**Neurospora crassa pph-1 Serine/threonine-protein phosphatase PP2A catalytic subunit**

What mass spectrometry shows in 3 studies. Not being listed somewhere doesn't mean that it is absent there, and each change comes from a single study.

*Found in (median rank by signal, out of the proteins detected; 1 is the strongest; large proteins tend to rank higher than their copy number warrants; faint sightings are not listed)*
- conidia; rank 930 of 3600 (1 study)
- cultured cells; rank 900 of 3200 (2 studies, 860 to 940)
- mycelium; rank 1000 of 3600 (1 study)